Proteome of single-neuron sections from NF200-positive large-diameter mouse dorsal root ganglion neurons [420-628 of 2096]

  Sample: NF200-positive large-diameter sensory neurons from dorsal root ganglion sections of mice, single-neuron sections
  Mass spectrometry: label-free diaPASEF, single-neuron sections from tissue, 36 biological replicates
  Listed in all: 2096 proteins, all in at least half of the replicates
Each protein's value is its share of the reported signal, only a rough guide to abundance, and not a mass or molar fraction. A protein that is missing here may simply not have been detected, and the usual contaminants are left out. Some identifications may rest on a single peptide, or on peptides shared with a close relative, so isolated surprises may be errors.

{"rank": 420, "gene": "Fh", "protein": "Fumarate hydratase, mitochondrial", "abundance (%)": 0.052, "seen_in": "36/36"}
{"rank": 421, "gene": "Tubb4a", "protein": "Tubulin beta-4A chain", "abundance (%)": 0.051, "seen_in": "36/36"}
{"rank": 422, "gene": "Capza2", "protein": "F-actin-capping protein subunit alpha-2", "abundance (%)": 0.051, "seen_in": "36/36"}
{"rank": 423, "gene": "Hint1", "protein": "Adenosine 5'-monophosphoramidase HINT1", "abundance (%)": 0.051, "seen_in": "36/36"}
{"rank": 424, "gene": "Rpl18a", "protein": "Large ribosomal subunit protein eL20", "abundance (%)": 0.051, "seen_in": "36/36"}
{"rank": 425, "gene": "Atp6v1e1", "protein": "V-type proton ATPase subunit E 1", "abundance (%)": 0.051, "seen_in": "36/36"}
{"rank": 426, "gene": "Snrpg", "protein": "Small nuclear ribonucleoprotein G", "abundance (%)": 0.051, "seen_in": "30/36"}
{"rank": 427, "gene": "Slc25a12", "protein": "Electrogenic aspartate/glutamate antiporter SLC25A12, mitochondrial", "abundance (%)": 0.051, "seen_in": "36/36"}
{"rank": 428, "gene": "Psmb5", "protein": "Proteasome subunit beta type-5", "abundance (%)": 0.051, "seen_in": "36/36"}
{"rank": 429, "gene": "Lama2", "protein": "Laminin subunit alpha-2", "abundance (%)": 0.05, "seen_in": "34/36"}
{"rank": 430, "gene": "Ndufs4", "protein": "NADH dehydrogenase [ubiquinone] iron-sulfur protein 4, mitochondrial", "abundance (%)": 0.05, "seen_in": "35/36"}
{"rank": 431, "gene": "Yars1", "protein": "Tyrosine--tRNA ligase, cytoplasmic", "abundance (%)": 0.05, "seen_in": "36/36"}
{"rank": 432, "gene": "Capns1", "protein": "Calpain small subunit 1", "abundance (%)": 0.05, "seen_in": "36/36"}
{"rank": 433, "gene": "Copg2", "protein": "Coatomer subunit gamma-2", "abundance (%)": 0.05, "seen_in": "36/36"}
{"rank": 434, "gene": "Taldo1", "protein": "Transaldolase", "abundance (%)": 0.05, "seen_in": "36/36"}
{"rank": 435, "gene": "Ahnak2", "protein": "AHNAK nucleoprotein 2", "abundance (%)": 0.05, "seen_in": "36/36"}
{"rank": 436, "gene": "Sdhb", "protein": "Succinate dehydrogenase [ubiquinone] iron-sulfur subunit, mitochondrial", "abundance (%)": 0.05, "seen_in": "36/36"}
{"rank": 437, "gene": "Nomo1", "protein": "BOS complex subunit NOMO1", "abundance (%)": 0.05, "seen_in": "36/36"}
{"rank": 438, "gene": "Vwa5a", "protein": "von Willebrand factor A domain-containing protein 5A", "abundance (%)": 0.05, "seen_in": "34/36"}
{"rank": 439, "gene": "Ddx5", "protein": "Probable ATP-dependent RNA helicase DDX5", "abundance (%)": 0.05, "seen_in": "36/36"}
{"rank": 440, "gene": "Ndufb11", "protein": "NADH dehydrogenase [ubiquinone] 1 beta subcomplex subunit 11, mitochondrial", "abundance (%)": 0.05, "seen_in": "36/36"}
{"rank": 441, "gene": "Napb", "protein": "Beta-soluble NSF attachment protein", "abundance (%)": 0.05, "seen_in": "36/36"}
{"rank": 442, "gene": "G3bp1", "protein": "Ras GTPase-activating protein-binding protein 1", "abundance (%)": 0.049, "seen_in": "36/36"}
{"rank": 443, "gene": "Cpne6", "protein": "Copine-6", "abundance (%)": 0.049, "seen_in": "34/36"}
{"rank": 444, "gene": "Cnn3", "protein": "Calponin-3", "abundance (%)": 0.049, "seen_in": "36/36"}
{"rank": 445, "gene": "Tra2b", "protein": "Transformer-2 protein homolog beta", "abundance (%)": 0.049, "seen_in": "32/36"}
{"rank": 446, "gene": "Ahcy", "protein": "Adenosylhomocysteinase", "abundance (%)": 0.049, "seen_in": "36/36"}
{"rank": 447, "gene": "Ddb1", "protein": "DNA damage-binding protein 1", "abundance (%)": 0.049, "seen_in": "36/36"}
{"rank": 448, "gene": "Rnf213", "protein": "E3 ubiquitin-protein ligase RNF213", "abundance (%)": 0.049, "seen_in": "36/36"}
{"rank": 449, "gene": "Ncln", "protein": "BOS complex subunit NCLN", "abundance (%)": 0.049, "seen_in": "36/36"}
{"rank": 450, "gene": "Dnajb11", "protein": "DnaJ homolog subfamily B member 11", "abundance (%)": 0.049, "seen_in": "36/36"}
{"rank": 451, "gene": "Tfg", "protein": "TFG protein", "abundance (%)": 0.049, "seen_in": "35/36"}
{"rank": 452, "gene": "Acot7", "protein": "Cytosolic acyl coenzyme A thioester hydrolase", "abundance (%)": 0.049, "seen_in": "36/36"}
{"rank": 453, "gene": "Nedd8", "protein": "Ubiquitin-like protein NEDD8", "abundance (%)": 0.049, "seen_in": "35/36"}
{"rank": 454, "gene": "Hars1", "protein": "Histidine--tRNA ligase, cytoplasmic", "abundance (%)": 0.049, "seen_in": "36/36"}
{"rank": 455, "gene": "Eif2s3x", "protein": "Eukaryotic translation initiation factor 2 subunit 3, X-linked", "abundance (%)": 0.049, "seen_in": "36/36"}
{"rank": 456, "gene": "Prkcsh", "protein": "Glucosidase 2 subunit beta", "abundance (%)": 0.049, "seen_in": "36/36"}
{"rank": 457, "gene": "Eif4b", "protein": "Eukaryotic translation initiation factor 4B", "abundance (%)": 0.048, "seen_in": "36/36"}
{"rank": 458, "gene": "Wdr1", "protein": "WD repeat-containing protein 1", "abundance (%)": 0.048, "seen_in": "36/36"}
{"rank": 459, "gene": "Mtdh", "protein": "Protein LYRIC", "abundance (%)": 0.048, "seen_in": "36/36"}
{"rank": 460, "gene": "Dctn3", "protein": "Dynactin subunit 3", "abundance (%)": 0.048, "seen_in": "35/36"}
{"rank": 461, "gene": "Mtch2", "protein": "Mitochondrial carrier homolog 2", "abundance (%)": 0.048, "seen_in": "36/36"}
{"rank": 462, "gene": "Khdrbs1", "protein": "KH domain-containing, RNA-binding, signal transduction-associated protein 1", "abundance (%)": 0.048, "seen_in": "28/36"}
{"rank": 463, "gene": "Tecr", "protein": "Very-long-chain enoyl-CoA reductase", "abundance (%)": 0.048, "seen_in": "36/36"}
{"rank": 464, "gene": "Eif5a", "protein": "Eukaryotic translation initiation factor 5A-1", "abundance (%)": 0.048, "seen_in": "36/36"}
{"rank": 465, "gene": "Macroh2a1", "protein": "Core histone macro-H2A.1", "abundance (%)": 0.048, "seen_in": "31/36"}
{"rank": 466, "gene": "Acadvl", "protein": "Very long-chain specific acyl-CoA dehydrogenase, mitochondrial", "abundance (%)": 0.047, "seen_in": "36/36"}
{"rank": 467, "gene": "Hyou1", "protein": "Hypoxia up-regulated protein 1", "abundance (%)": 0.047, "seen_in": "36/36"}
{"rank": 468, "gene": "Ppp2r1a", "protein": "Serine/threonine-protein phosphatase 2A 65 kDa regulatory subunit A alpha isoform", "abundance (%)": 0.047, "seen_in": "36/36"}
{"rank": 469, "gene": "Idh3g", "protein": "Isocitrate dehydrogenase [NAD] subunit gamma 1, mitochondrial", "abundance (%)": 0.047, "seen_in": "36/36"}
{"rank": 470, "gene": "Hmgcs2", "protein": "Hydroxymethylglutaryl-CoA synthase, mitochondrial", "abundance (%)": 0.047, "seen_in": "36/36"}
{"rank": 471, "gene": "Rpl9", "protein": "Large ribosomal subunit protein uL6", "abundance (%)": 0.047, "seen_in": "36/36"}
{"rank": 472, "gene": "Ermp1", "protein": "Endoplasmic reticulum metallopeptidase 1", "abundance (%)": 0.047, "seen_in": "34/36"}
{"rank": 473, "gene": "Esyt1", "protein": "Extended synaptotagmin-1", "abundance (%)": 0.047, "seen_in": "36/36"}
{"rank": 474, "gene": "Acat1", "protein": "Acetyl-CoA acetyltransferase, mitochondrial", "abundance (%)": 0.047, "seen_in": "36/36"}
{"rank": 475, "gene": "Pc", "protein": "Pyruvate carboxylase, mitochondrial", "abundance (%)": 0.047, "seen_in": "36/36"}
{"rank": 476, "gene": "Psmc1", "protein": "26S proteasome regulatory subunit 4", "abundance (%)": 0.047, "seen_in": "36/36"}
{"rank": 477, "gene": "Fau", "protein": "Ubiquitin-like FUBI-ribosomal protein eS30 fusion protein", "abundance (%)": 0.047, "seen_in": "36/36"}
{"rank": 478, "gene": "U2af1", "protein": "Splicing factor U2AF 35 kDa subunit", "abundance (%)": 0.047, "seen_in": "30/36"}
{"rank": 479, "gene": "Tom1l2", "protein": "TOM1-like protein 2", "abundance (%)": 0.047, "seen_in": "36/36"}
{"rank": 480, "gene": "Farsa", "protein": "Phenylalanine--tRNA ligase alpha subunit", "abundance (%)": 0.047, "seen_in": "36/36"}
{"rank": 481, "gene": "Metap2", "protein": "Methionine aminopeptidase 2", "abundance (%)": 0.047, "seen_in": "36/36"}
{"rank": 482, "gene": "Copa", "protein": "Coatomer subunit alpha", "abundance (%)": 0.047, "seen_in": "36/36"}
{"rank": 483, "gene": "Ncdn", "protein": "Neurochondrin", "abundance (%)": 0.047, "seen_in": "36/36"}
{"rank": 484, "gene": "Pafah1b1", "protein": "Platelet-activating factor acetylhydrolase IB subunit beta", "abundance (%)": 0.047, "seen_in": "36/36"}
{"rank": 485, "gene": "Dstn", "protein": "Destrin", "abundance (%)": 0.047, "seen_in": "36/36"}
{"rank": 486, "gene": "Tm9sf2", "protein": "Transmembrane 9 superfamily member 2", "abundance (%)": 0.046, "seen_in": "35/36"}
{"rank": 487, "gene": "Opa1", "protein": "Dynamin-like GTPase OPA1, mitochondrial", "abundance (%)": 0.046, "seen_in": "36/36"}
{"rank": 488, "gene": "Crip1", "protein": "Cysteine-rich protein 1", "abundance (%)": 0.046, "seen_in": "32/36"}
{"rank": 489, "gene": "Eif3l", "protein": "Eukaryotic translation initiation factor 3 subunit L", "abundance (%)": 0.046, "seen_in": "36/36"}
{"rank": 490, "gene": "Tardbp", "protein": "TAR DNA-binding protein 43", "abundance (%)": 0.046, "seen_in": "35/36"}
{"rank": 491, "gene": "Praf2", "protein": "PRA1 family protein 2", "abundance (%)": 0.046, "seen_in": "34/36"}
{"rank": 492, "gene": "Serbp1", "protein": "SERPINE1 mRNA-binding protein 1", "abundance (%)": 0.046, "seen_in": "36/36"}
{"rank": 493, "gene": "Eif4g1", "protein": "Eukaryotic translation initiation factor 4 gamma 1", "abundance (%)": 0.046, "seen_in": "36/36"}
{"rank": 494, "gene": "Emc4", "protein": "ER membrane protein complex subunit 4", "abundance (%)": 0.046, "seen_in": "36/36"}
{"rank": 495, "gene": "Camk2g", "protein": "Calcium/calmodulin-dependent protein kinase type II subunit gamma", "abundance (%)": 0.046, "seen_in": "36/36"}
{"rank": 496, "gene": "Lamp2", "protein": "Lysosome-associated membrane glycoprotein 2", "abundance (%)": 0.045, "seen_in": "35/36"}
{"rank": 497, "gene": "Eif3c", "protein": "Eukaryotic translation initiation factor 3 subunit C", "abundance (%)": 0.045, "seen_in": "36/36"}
{"rank": 498, "gene": "Mapt", "protein": "Microtubule-associated protein tau", "abundance (%)": 0.045, "seen_in": "35/36"}
{"rank": 499, "gene": "Hspb8", "protein": "Heat shock protein beta-8", "abundance (%)": 0.045, "seen_in": "36/36"}
{"rank": 500, "gene": "Eif3a", "protein": "Eukaryotic translation initiation factor 3 subunit A", "abundance (%)": 0.045, "seen_in": "36/36"}
{"rank": 501, "gene": "Eef1a1", "protein": "Elongation factor 1-alpha 1", "abundance (%)": 0.045, "seen_in": "36/36"}
{"rank": 502, "gene": "Uso1", "protein": "General vesicular transport factor p115", "abundance (%)": 0.045, "seen_in": "36/36"}
{"rank": 503, "gene": "Nono", "protein": "Non-POU domain-containing octamer-binding protein", "abundance (%)": 0.045, "seen_in": "29/36"}
{"rank": 504, "gene": "Dhrs1", "protein": "Dehydrogenase/reductase SDR family member 1", "abundance (%)": 0.045, "seen_in": "36/36"}
{"rank": 505, "gene": "Phgdh", "protein": "D-3-phosphoglycerate dehydrogenase", "abundance (%)": 0.045, "seen_in": "36/36"}
{"rank": 506, "gene": "Pdxdc1", "protein": "Pyridoxal-dependent decarboxylase domain-containing protein 1", "abundance (%)": 0.045, "seen_in": "36/36"}
{"rank": 507, "gene": "Pcyox1l", "protein": "Prenylcysteine oxidase 1-like", "abundance (%)": 0.045, "seen_in": "36/36"}
{"rank": 508, "gene": "Acsl6", "protein": "Long-chain-fatty-acid--CoA ligase 6", "abundance (%)": 0.044, "seen_in": "36/36"}
{"rank": 509, "gene": "Sacm1l", "protein": "Phosphatidylinositol-3-phosphatase SAC1", "abundance (%)": 0.044, "seen_in": "36/36"}
{"rank": 510, "gene": "Arl8b", "protein": "ADP-ribosylation factor-like protein 8B", "abundance (%)": 0.044, "seen_in": "35/36"}
{"rank": 511, "gene": "Actr3", "protein": "Actin-related protein 3", "abundance (%)": 0.044, "seen_in": "36/36"}
{"rank": 512, "gene": "Rps27", "protein": "Small ribosomal subunit protein eS27", "abundance (%)": 0.044, "seen_in": "35/36"}
{"rank": 513, "gene": "Pgam1", "protein": "Phosphoglycerate mutase 1", "abundance (%)": 0.044, "seen_in": "36/36"}
{"rank": 514, "gene": "Dnm3", "protein": "Dynamin-3", "abundance (%)": 0.044, "seen_in": "36/36"}
{"rank": 515, "gene": "Cltb", "protein": "Clathrin light chain B", "abundance (%)": 0.044, "seen_in": "36/36"}
{"rank": 516, "gene": "Otub1", "protein": "Ubiquitin thioesterase OTUB1", "abundance (%)": 0.044, "seen_in": "36/36"}
{"rank": 517, "gene": "Sucla2", "protein": "Succinate--CoA ligase [ADP-forming] subunit beta, mitochondrial", "abundance (%)": 0.044, "seen_in": "36/36"}
{"rank": 518, "gene": "Vps26b", "protein": "Vacuolar protein sorting-associated protein 26B", "abundance (%)": 0.044, "seen_in": "33/36"}
{"rank": 519, "gene": "Sec22b", "protein": "Vesicle-trafficking protein SEC22b", "abundance (%)": 0.044, "seen_in": "36/36"}
{"rank": 520, "gene": "Gnao1", "protein": "Guanine nucleotide-binding protein G(o) subunit alpha", "abundance (%)": 0.044, "seen_in": "33/36"}
{"rank": 521, "gene": "Septin7", "protein": "Septin-7", "abundance (%)": 0.044, "seen_in": "36/36"}
{"rank": 522, "gene": "Ap2m1", "protein": "AP-2 complex subunit mu", "abundance (%)": 0.043, "seen_in": "36/36"}
{"rank": 523, "gene": "Ktn1", "protein": "Kinectin", "abundance (%)": 0.043, "seen_in": "36/36"}
{"rank": 524, "gene": "Sec23a", "protein": "Protein transport protein Sec23A", "abundance (%)": 0.043, "seen_in": "36/36"}
{"rank": 525, "gene": "Mapre1", "protein": "Microtubule-associated protein RP/EB family member 1", "abundance (%)": 0.043, "seen_in": "36/36"}
{"rank": 526, "gene": "Ckap4", "protein": "Cytoskeleton-associated protein 4", "abundance (%)": 0.043, "seen_in": "36/36"}
{"rank": 527, "gene": "Erh", "protein": "Enhancer of rudimentary homolog", "abundance (%)": 0.043, "seen_in": "30/36"}
{"rank": 528, "gene": "Dnaja2", "protein": "DnaJ homolog subfamily A member 2", "abundance (%)": 0.043, "seen_in": "36/36"}
{"rank": 529, "gene": "Oat", "protein": "Ornithine aminotransferase, mitochondrial", "abundance (%)": 0.043, "seen_in": "36/36"}
{"rank": 530, "gene": "Cacybp", "protein": "Calcyclin-binding protein", "abundance (%)": 0.043, "seen_in": "36/36"}
{"rank": 531, "gene": "Map2", "protein": "Microtubule-associated protein 2", "abundance (%)": 0.043, "seen_in": "36/36"}
{"rank": 532, "gene": "Kpnb1", "protein": "Importin subunit beta-1", "abundance (%)": 0.043, "seen_in": "36/36"}
{"rank": 533, "gene": "Rpl10", "protein": "Large ribosomal subunit protein uL16", "abundance (%)": 0.043, "seen_in": "36/36"}
{"rank": 534, "gene": "Mbnl2", "protein": "Muscleblind-like protein 2", "abundance (%)": 0.043, "seen_in": "36/36"}
{"rank": 535, "gene": "Capzb", "protein": "F-actin-capping protein subunit beta", "abundance (%)": 0.043, "seen_in": "36/36"}
{"rank": 536, "gene": "Pcbp1", "protein": "Poly(rC)-binding protein 1", "abundance (%)": 0.043, "seen_in": "36/36"}
{"rank": 537, "gene": "Mpz", "protein": "Myelin protein P0", "abundance (%)": 0.043, "seen_in": "21/36"}
{"rank": 538, "gene": "Rab2a", "protein": "Ras-related protein Rab-2A", "abundance (%)": 0.043, "seen_in": "36/36"}
{"rank": 539, "gene": "Arg1", "protein": "Arginase-1", "abundance (%)": 0.043, "seen_in": "35/36"}
{"rank": 540, "gene": "Stbd1", "protein": "Starch-binding domain-containing protein 1", "abundance (%)": 0.043, "seen_in": "34/36"}
{"rank": 541, "gene": "Sub1", "protein": "Activated RNA polymerase II transcriptional coactivator p15", "abundance (%)": 0.043, "seen_in": "30/36"}
{"rank": 542, "gene": "Rab7a", "protein": "Ras-related protein Rab-7a", "abundance (%)": 0.042, "seen_in": "36/36"}
{"rank": 543, "gene": "Amph", "protein": "Amphiphysin", "abundance (%)": 0.042, "seen_in": "36/36"}
{"rank": 544, "gene": "Fxr1", "protein": "RNA-binding protein FXR1", "abundance (%)": 0.042, "seen_in": "36/36"}
{"rank": 545, "gene": "Hsdl2", "protein": "Hydroxysteroid dehydrogenase-like protein 2", "abundance (%)": 0.042, "seen_in": "36/36"}
{"rank": 546, "gene": "Hspa12a", "protein": "Heat shock 70 kDa protein 12A", "abundance (%)": 0.042, "seen_in": "36/36"}
{"rank": 547, "gene": "Cndp2", "protein": "Cytosolic non-specific dipeptidase", "abundance (%)": 0.042, "seen_in": "36/36"}
{"rank": 548, "gene": "Map1lc3b", "protein": "Microtubule-associated protein 1 light chain 3 beta", "abundance (%)": 0.042, "seen_in": "36/36"}
{"rank": 549, "gene": "P4hb", "protein": "Protein disulfide-isomerase", "abundance (%)": 0.042, "seen_in": "36/36"}
{"rank": 550, "gene": "Cadps", "protein": "Calcium-dependent secretion activator 1", "abundance (%)": 0.042, "seen_in": "36/36"}
{"rank": 551, "gene": "Tmed10", "protein": "Transmembrane emp24 domain-containing protein 10", "abundance (%)": 0.042, "seen_in": "36/36"}
{"rank": 552, "gene": "Rbfox1", "protein": "RNA binding protein fox-1 homolog 1", "abundance (%)": 0.042, "seen_in": "34/36"}
{"rank": 553, "gene": "Fkbp8", "protein": "Peptidyl-prolyl cis-trans isomerase FKBP8", "abundance (%)": 0.041, "seen_in": "35/36"}
{"rank": 554, "gene": "Ndufv1", "protein": "NADH dehydrogenase [ubiquinone] flavoprotein 1, mitochondrial", "abundance (%)": 0.041, "seen_in": "36/36"}
{"rank": 555, "gene": "Pacsin1", "protein": "Protein kinase C and casein kinase substrate in neurons protein 1", "abundance (%)": 0.041, "seen_in": "35/36"}
{"rank": 556, "gene": "Arf3/Arf1", "protein": "ADP-ribosylation factor 3", "abundance (%)": 0.041, "seen_in": "36/36"}
{"rank": 557, "gene": "Ube2n", "protein": "Ubiquitin-conjugating enzyme E2 N", "abundance (%)": 0.041, "seen_in": "36/36"}
{"rank": 558, "gene": "Adk", "protein": "Adenosine kinase", "abundance (%)": 0.041, "seen_in": "32/36"}
{"rank": 559, "gene": "Chchd3", "protein": "MICOS complex subunit Mic19", "abundance (%)": 0.041, "seen_in": "36/36"}
{"rank": 560, "gene": "Snrpd2", "protein": "Small nuclear ribonucleoprotein Sm D2", "abundance (%)": 0.041, "seen_in": "33/36"}
{"rank": 561, "gene": "Slc25a22", "protein": "Mitochondrial glutamate carrier 1", "abundance (%)": 0.041, "seen_in": "36/36"}
{"rank": 562, "gene": "Ap2a2", "protein": "AP-2 complex subunit alpha-2", "abundance (%)": 0.041, "seen_in": "36/36"}
{"rank": 563, "gene": "Lcp1", "protein": "Plastin-2", "abundance (%)": 0.04, "seen_in": "35/36"}
{"rank": 564, "gene": "Eif4a1", "protein": "Eukaryotic initiation factor 4A-I", "abundance (%)": 0.04, "seen_in": "36/36"}
{"rank": 565, "gene": "Hsd17b10", "protein": "3-hydroxyacyl-CoA dehydrogenase type-2", "abundance (%)": 0.04, "seen_in": "36/36"}
{"rank": 566, "gene": "Gdi2", "protein": "Rab GDP dissociation inhibitor beta", "abundance (%)": 0.04, "seen_in": "36/36"}
{"rank": 567, "gene": "Lmnb1", "protein": "Lamin-B1", "abundance (%)": 0.04, "seen_in": "29/36"}
{"rank": 568, "gene": "Cct5", "protein": "T-complex protein 1 subunit epsilon", "abundance (%)": 0.04, "seen_in": "36/36"}
{"rank": 569, "gene": "Wbp2", "protein": "WW domain-binding protein 2", "abundance (%)": 0.04, "seen_in": "36/36"}
{"rank": 570, "gene": "Ube2m", "protein": "NEDD8-conjugating enzyme Ubc12", "abundance (%)": 0.04, "seen_in": "36/36"}
{"rank": 571, "gene": "Ahsa1", "protein": "Activator of 90 kDa heat shock protein ATPase homolog 1", "abundance (%)": 0.04, "seen_in": "36/36"}
{"rank": 572, "gene": "Hdgf", "protein": "Hepatoma-derived growth factor", "abundance (%)": 0.04, "seen_in": "30/36"}
{"rank": 573, "gene": "Rpn2", "protein": "Dolichyl-diphosphooligosaccharide--protein glycosyltransferase subunit 2", "abundance (%)": 0.04, "seen_in": "36/36"}
{"rank": 574, "gene": "Nars1", "protein": "Asparagine--tRNA ligase, cytoplasmic", "abundance (%)": 0.04, "seen_in": "36/36"}
{"rank": 575, "gene": "Ak1", "protein": "Adenylate kinase isoenzyme 1", "abundance (%)": 0.04, "seen_in": "36/36"}
{"rank": 576, "gene": "Creld1", "protein": "Protein disulfide isomerase Creld1", "abundance (%)": 0.04, "seen_in": "36/36"}
{"rank": 577, "gene": "Tars1", "protein": "Threonine--tRNA ligase 1, cytoplasmic", "abundance (%)": 0.04, "seen_in": "36/36"}
{"rank": 578, "gene": "Acadm", "protein": "Medium-chain specific acyl-CoA dehydrogenase, mitochondrial", "abundance (%)": 0.04, "seen_in": "36/36"}
{"rank": 579, "gene": "Eif4g3", "protein": "Eukaryotic translation initiation factor 4 gamma 3", "abundance (%)": 0.04, "seen_in": "36/36"}
{"rank": 580, "gene": "Cds2", "protein": "Phosphatidate cytidylyltransferase 2", "abundance (%)": 0.04, "seen_in": "36/36"}
{"rank": 581, "gene": "Aars1", "protein": "Alanine--tRNA ligase, cytoplasmic", "abundance (%)": 0.04, "seen_in": "36/36"}
{"rank": 582, "gene": "Ywhaq", "protein": "14-3-3 protein theta", "abundance (%)": 0.039, "seen_in": "36/36"}
{"rank": 583, "gene": "Ube2o", "protein": "(E3-independent) E2 ubiquitin-conjugating enzyme UBE2O", "abundance (%)": 0.039, "seen_in": "36/36"}
{"rank": 584, "gene": "Gfm1", "protein": "Elongation factor G, mitochondrial", "abundance (%)": 0.039, "seen_in": "33/36"}
{"rank": 585, "gene": "Sri", "protein": "Sorcin", "abundance (%)": 0.039, "seen_in": "34/36"}
{"rank": 586, "gene": "Phb2", "protein": "Prohibitin-2", "abundance (%)": 0.039, "seen_in": "36/36"}
{"rank": 587, "gene": "Ephx1", "protein": "Epoxide hydrolase 1", "abundance (%)": 0.039, "seen_in": "26/36"}
{"rank": 588, "gene": "Tars3", "protein": "Threonine--tRNA ligase 2, cytoplasmic", "abundance (%)": 0.039, "seen_in": "36/36"}
{"rank": 589, "gene": "Naxe", "protein": "NAD(P)H-hydrate epimerase", "abundance (%)": 0.039, "seen_in": "30/36"}
{"rank": 590, "gene": "Slc25a1", "protein": "Tricarboxylate transport protein, mitochondrial", "abundance (%)": 0.039, "seen_in": "35/36"}
{"rank": 591, "gene": "Cfl2", "protein": "Cofilin-2", "abundance (%)": 0.039, "seen_in": "33/36"}
{"rank": 592, "gene": "Reep2", "protein": "Receptor expression-enhancing protein 2", "abundance (%)": 0.039, "seen_in": "35/36"}
{"rank": 593, "gene": "Hadh", "protein": "Hydroxyacyl-coenzyme A dehydrogenase, mitochondrial", "abundance (%)": 0.039, "seen_in": "36/36"}
{"rank": 594, "gene": "Anp32a", "protein": "Acidic leucine-rich nuclear phosphoprotein 32 family member A", "abundance (%)": 0.038, "seen_in": "30/36"}
{"rank": 595, "gene": "Eif4e", "protein": "Eukaryotic translation initiation factor 4E", "abundance (%)": 0.038, "seen_in": "36/36"}
{"rank": 596, "gene": "RTRAF", "protein": "RNA transcription, translation and transport factor protein", "abundance (%)": 0.038, "seen_in": "35/36"}
{"rank": 597, "gene": "Dbnl", "protein": "Drebrin-like protein", "abundance (%)": 0.038, "seen_in": "35/36"}
{"rank": 598, "gene": "Ndufab1", "protein": "Acyl carrier protein, mitochondrial", "abundance (%)": 0.038, "seen_in": "35/36"}
{"rank": 599, "gene": "Rrbp1", "protein": "Ribosome-binding protein 1", "abundance (%)": 0.038, "seen_in": "36/36"}
{"rank": 600, "gene": "Ca2", "protein": "Carbonic anhydrase 2", "abundance (%)": 0.038, "seen_in": "31/36"}
{"rank": 601, "gene": "Ndrg2", "protein": "Protein NDRG2", "abundance (%)": 0.038, "seen_in": "36/36"}
{"rank": 602, "gene": "Lnpk", "protein": "Endoplasmic reticulum junction formation protein lunapark", "abundance (%)": 0.038, "seen_in": "36/36"}
{"rank": 603, "gene": "Gstm1", "protein": "Glutathione S-transferase Mu 1", "abundance (%)": 0.038, "seen_in": "36/36"}
{"rank": 604, "gene": "Aimp1", "protein": "Aminoacyl tRNA synthase complex-interacting multifunctional protein 1", "abundance (%)": 0.038, "seen_in": "36/36"}
{"rank": 605, "gene": "Mapk15", "protein": "Mitogen-activated protein kinase 15", "abundance (%)": 0.038, "seen_in": "28/36"}
{"rank": 606, "gene": "Copb1", "protein": "Coatomer subunit beta", "abundance (%)": 0.038, "seen_in": "36/36"}
{"rank": 607, "gene": "Has1", "protein": "Hyaluronan synthase 1", "abundance (%)": 0.038, "seen_in": "32/36"}
{"rank": 608, "gene": "Dad1", "protein": "Dolichyl-diphosphooligosaccharide--protein glycosyltransferase subunit DAD1", "abundance (%)": 0.038, "seen_in": "31/36"}
{"rank": 609, "gene": "Golga4", "protein": "Golgin subfamily A member 4", "abundance (%)": 0.038, "seen_in": "30/36"}
{"rank": 610, "gene": "Qars1", "protein": "Glutamine--tRNA ligase", "abundance (%)": 0.038, "seen_in": "36/36"}
{"rank": 611, "gene": "Upf1", "protein": "Regulator of nonsense transcripts 1", "abundance (%)": 0.038, "seen_in": "36/36"}
{"rank": 612, "gene": "Rtcb", "protein": "RNA-splicing ligase RtcB homolog", "abundance (%)": 0.038, "seen_in": "36/36"}
{"rank": 613, "gene": "Surf4", "protein": "Surfeit locus protein 4", "abundance (%)": 0.038, "seen_in": "32/36"}
{"rank": 614, "gene": "Vapa", "protein": "Vesicle-associated membrane protein-associated protein A", "abundance (%)": 0.038, "seen_in": "36/36"}
{"rank": 615, "gene": "Eif2s1", "protein": "Eukaryotic translation initiation factor 2 subunit 1", "abundance (%)": 0.037, "seen_in": "36/36"}
{"rank": 616, "gene": "Kif5c", "protein": "Kinesin heavy chain isoform 5C", "abundance (%)": 0.037, "seen_in": "36/36"}
{"rank": 617, "gene": "Sh3gl2", "protein": "Endophilin-A1", "abundance (%)": 0.037, "seen_in": "35/36"}
{"rank": 618, "gene": "Ndufs3", "protein": "NADH dehydrogenase [ubiquinone] iron-sulfur protein 3, mitochondrial", "abundance (%)": 0.037, "seen_in": "35/36"}
{"rank": 619, "gene": "Eif1ax", "protein": "Eukaryotic translation initiation factor 1A, X-chromosomal", "abundance (%)": 0.037, "seen_in": "36/36"}
{"rank": 620, "gene": "Them6", "protein": "Protein THEM6", "abundance (%)": 0.037, "seen_in": "36/36"}
{"rank": 621, "gene": "Nsfl1c", "protein": "NSFL1 cofactor p47", "abundance (%)": 0.037, "seen_in": "36/36"}
{"rank": 622, "gene": "Scp2", "protein": "Sterol carrier protein 2", "abundance (%)": 0.037, "seen_in": "33/36"}
{"rank": 623, "gene": "Psmb4", "protein": "Proteasome subunit beta type-4", "abundance (%)": 0.037, "seen_in": "36/36"}
{"rank": 624, "gene": "Mat2a", "protein": "S-adenosylmethionine synthase isoform type-2", "abundance (%)": 0.037, "seen_in": "34/36"}
{"rank": 625, "gene": "Ppp1r1c", "protein": "Protein phosphatase 1 regulatory subunit 1C", "abundance (%)": 0.037, "seen_in": "26/36"}
{"rank": 626, "gene": "Ap3s2", "protein": "AP-3 complex subunit sigma-2", "abundance (%)": 0.037, "seen_in": "29/36"}
{"rank": 627, "gene": "Vcl", "protein": "Vinculin", "abundance (%)": 0.037, "seen_in": "36/36"}
{"rank": 628, "gene": "Pdia4", "protein": "Protein disulfide-isomerase A4", "abundance (%)": 0.037, "seen_in": "36/36"}